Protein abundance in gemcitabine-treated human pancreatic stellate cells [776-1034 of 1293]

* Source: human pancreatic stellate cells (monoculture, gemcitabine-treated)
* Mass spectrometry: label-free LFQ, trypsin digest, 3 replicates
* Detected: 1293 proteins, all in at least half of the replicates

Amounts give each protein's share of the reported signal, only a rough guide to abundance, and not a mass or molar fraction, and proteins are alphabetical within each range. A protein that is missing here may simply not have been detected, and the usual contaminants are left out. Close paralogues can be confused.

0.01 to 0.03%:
* AAMDC
* ABCE1
* ABCF1
* ABCF2
* ABHD14B
* ACOT7
* ADSS2
* AGA
* AHCYL1/AHCYL2
* AIMP2
* AK2
* AK4
* AKAP12
* AKR1A1
* ALDH2
* ALDH7A1
* ANLN
* ANP32E
* ANXA7
* AP2M1
* AP3B1
* APEH
* API5
* ARFIP1
* ARHGAP1
* ARL3
* ASNS
* ATL3
* ATP6V1A
* ATXN2L
* BCAT1
* BPGM
* BSG
* BST1
* BTF3
* CAPN2
* CAVIN3
* CCAR2
* CCDC50
* CEP170
* CHMP2A
* CHMP4B
* CHMP5
* CIRBP
* CLIP1
* CNRIP1
* COL3A1
* COPB2
* COPG1
* COPS4
* COX17
* CPNE1
* CTNNA1
* CTNNB1
* CTSL/CTSL3P
* CUL3
* DAB2
* DAZAP1
* DCPS
* DCTD
* DCTN1
* DDAH1
* DDX17
* DECR1
* DEK
* DENR
* DNAJC8
* DPP3
* DPP9
* DTD1
* DYNC1LI1
* ECH1
* EHD4
* EIF1
* EIF3D
* EIF3F
* EIF3G
* EIF4E
* EIF6
* ENG
* ERH
* FAHD1
* FAM114A1
* FARSA
* FDXR
* FERMT2
* FHL3
* FN3KRP
* FXR1
* GAA
* GBP1
* GFUS
* GGCT
* GGH
* GLRX3
* GLUL
* GMPR2
* GNAI2/GNAI1/GNAI3
* GNG12
* GOLGA3
* GOPC
* GOT1
* GPX1
* GRB2
* GSPT1/GSPT2
* GSTK1
* GSTM3
* HADHB
* HDGFL2
* HEBP2
* HIBADH
* HIBCH
* HMGN4
* HNRNPC/HNRNPCL4/HNRNPCL1/…
* HNRNPF
* HNRNPM
* HNRNPR
* HP1BP3
* HSD17B10
* IARS2
* IDE
* IFI16
* IGBP1
* IMPA1
* IMPDH2
* ITGBL1
* JPT1
* KRT19
* LAMC1
* LARS1
* LIMS1/LIMS2
* LSM12
* LSM2
* LSM3
* LSM6
* LUC7L2
* MACF1
* MAP1LC3B/MAP1LC3B2
* MAT2B
* MBNL1
* MESD
* METAP2
* MMUT
* MTAP
* MYL3/MYL4
* MYLK
* MYO1D
* MYOF
* NAA10
* NAA15
* NAA50
* NAE1
* NAGK
* NAPA
* NHERF2
* NIPSNAP3A
* NSF
* NT5E
* NUCB1
* NUCB2
* NUDT11/NUDT10/NUDT4B/…
* NUDT2
* NUDT5
* OAT
* OSTF1
* OTUB1
* OXCT1
* OXSR1
* P3H1
* PABPC4
* PAPSS1
* PCK2
* PDCD10
* PDHA1
* PELO
* PEPD
* PFDN2
* PFKL
* PIP4K2A
* PLBD2
* PLOD1
* PLOD3
* PNPO
* POGLUT3
* PPIL1
* PPP1CB
* PPP1R11
* PPP1R14B
* PPP1R18
* PPP1R2/PPP1R2B
* PPP1R7
* PPP3CA
* PPP5C
* PSMD1
* PSMD11
* PSMD12
* PSMD14
* PSMD7
* PSMD9
* PTBP1
* PTPA
* PTPN11
* PURA
* PYGL
* QARS1
* RAB5B/RAB5A/RAB5C
* RAB7A
* RAD23A
* RCN2
* RHEB
* RMDN1
* RND3
* RNPEP
* RSL1D1
* RSU1
* RUVBL2
* SAE1
* SARNP
* SDF4
* SDHA
* SEC24C
* SEPTIN10
* SERPINB1
* SH3GL1
* SH3KBP1
* SKIC8
* SLK
* SMS
* SNRNP70
* SNX2
* SNX6
* SPAG9
* SRSF2
* SRSF3
* SUCLG2
* SUGT1
* SWAP70
* TJP1
* TNKS1BP1
* TNS1
* TPP1
* TPP2
* TRIP10
* TSC22D1
* TWF1
* TXLNA
* UBA6
* UBE2M
* UBE2N
* UBL5
* UBLCP1
* UBXN1
* UCHL3
* UGGT1
* VPS26A
* WDR44
* XPNPEP1
* YAP1
* ZRANB2